Title: PA0319 (DNA-binding protein) in Pseudomonas aeruginosa [Q9I6H2]

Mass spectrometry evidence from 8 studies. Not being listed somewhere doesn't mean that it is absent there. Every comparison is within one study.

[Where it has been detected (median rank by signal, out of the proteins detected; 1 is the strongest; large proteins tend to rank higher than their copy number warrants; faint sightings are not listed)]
cultured cells (Pseudomonas aeruginosa with Pseudomonas phage phiKZ) | no. 1400 of 3300 (1 study)
cultured cells (Pseudomonas aeruginosa with Pseudomonas phage WCHPA-P1) | no. 1500 of 3400 (1 study)
cultured cells | no. 1600 of 3800 (5 studies, 1300 to 2300)
intracellular in epithelial cells (Pseudomonas aeruginosa with Homo sapiens) | no. 2700 of 4200 (1 study)

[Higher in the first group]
carbenicillin (4 h) vs untreated 4 h control — Pseudomonas aeruginosa clinical isolate LESB58 grown in cation-adjusted Mueller-Hinton broth — 1.7× (n=4)
oxaborole-resistant mutant 10 vs wild type — Pseudomonas aeruginosa cultured in LB medium to early stationary phase — 1.8× (n=4)
oxaborole-resistant mutant 11 vs wild type — Pseudomonas aeruginosa cultured in LB medium to early stationary phase — 2× (n=4)